nfsA Oxygen-insensitive NADPH nitroreductase, Escherichia coli [P17117]

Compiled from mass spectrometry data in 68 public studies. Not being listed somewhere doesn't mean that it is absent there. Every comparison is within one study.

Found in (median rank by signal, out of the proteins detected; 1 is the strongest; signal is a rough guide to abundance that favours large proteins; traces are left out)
• cultured cells (Escherichia coli with Piromyces finnis)	rank 430 of 1600 (1 study)
• cultured cells	rank 610 of 1800 (59 studies, middle half 460 to 930)
• cultured cells (Escherichia coli with Escherichia virus T7)	rank 750 of 2700 (1 study)
• cultured cells (Escherichia coli with Escherichia phage hildybeyeler)	rank 730 of 2400 (1 study)
• cultured cells (Escherichia coli with Eggerthella lenta)	rank 700 of 1300 (1 study)
• adhered cells	rank 720 of 1000 (1 study)
• biofilm	rank 1100 of 2100 (2 studies, 740 to 1500)

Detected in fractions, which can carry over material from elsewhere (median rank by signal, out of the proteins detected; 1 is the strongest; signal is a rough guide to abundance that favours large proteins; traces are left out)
• cultured cells, soluble fraction	rank 590 of 2100 (1 study)

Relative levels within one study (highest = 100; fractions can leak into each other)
• fractions of cultured cells: Tris-soluble fraction 100

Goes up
• Escherichia coli clinical strain B36 cells; human serum vs RPMI medium, 2 h: 1.8-fold (n=6)
• extraintestinal pathogenic Escherichia coli strain UTI89 grown in LB to mid-log phase; miaA deletion vs wild type: 2.4-fold (n=3)
• Escherichia coli K-12 MG1655 cells grown in Gutnick minimal medium and nitrogen-starved for 24 h; hfq deletion vs wild type: 1.9-fold (n=3)
• Escherichia coli ATCC 25922 grown to early stationary phase in Mueller-Hinton broth; nitroxoline-resistant mutant M1 vs wild type: 7.1-fold (n=4)
• Escherichia coli ATCC 25922 grown to early stationary phase in Mueller-Hinton broth; nitroxoline-resistant mutant M7 vs wild type: 5-fold (n=4)
• Escherichia coli ATCC 25922 grown to early stationary phase in Mueller-Hinton broth; nitroxoline-resistant mutant M10 vs wild type: 16-fold (n=4)
• Escherichia coli K-12 MG1655 cultures; lon E240K suppressor vs rnpA49 parent, both at 30 C: 3-fold (n=2)
• Escherichia coli K-12 MG1655 cultures; lon E240K suppressor vs rnpA49 parent, both at 40 C: 2.1-fold (n=2)
• Escherichia coli K-12 MG1655 cultures; 5x rnpA49 amplification vs rnpA49 parent, both at 30 C: 1.3-fold (n=2)
• engineered formatotrophic Escherichia coli K4 strains carrying the mevalonate pathway plasmid; evolved K4Me2 vs K4e parental strain, during mevalonate production: 1.9-fold (n=4)
• Escherichia coli BLR(DE3) cells grown in Luria Bertani broth; stationary phase (22 h) vs exponential phase (3 h): 2.8-fold (n=5)
• Escherichia coli BW25113 cells grown in Mueller Hinton broth, exponential phase; tolC ybjP double deletion vs wild type, exponential phase: 3.7-fold (n=3)
• Escherichia coli BW25113 cells grown in Mueller Hinton broth, stationary phase; tolC ybjP double deletion vs wild type, stationary phase: 1.9-fold (n=3)

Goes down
• Escherichia coli MG1655 cells grown in LB; dnaKJ deletion vs wild type: 2.5-fold (n=2)
• Escherichia coli K-12 DH5α cells grown in M9LB medium; early stationary phase vs exponential phase: 1.5-fold (n=3)
• Escherichia coli K-12 MG1655 cells grown in Gutnick minimal medium and nitrogen-starved for 24 h; sdsR deletion vs wild type: 1.4-fold (n=3)

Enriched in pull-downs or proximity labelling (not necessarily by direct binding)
• probe-labelled proteins enriched from live Escherichia coli K12 ΔpdxJ cells; PL8 probe enrichment vs DMSO: 2.4-fold (n=3)
• probe-labelled proteins enriched from live Escherichia coli K12 ΔpdxJ cells; PL10 probe enrichment vs DMSO: 12-fold (n=3)

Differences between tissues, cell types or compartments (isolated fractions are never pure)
• Escherichia coli K-12 MG1655 cells grown in LB to early stationary phase; Tris/Triton X-100-soluble fraction vs Tris-soluble fraction: quantified only in Tris-soluble (n=3)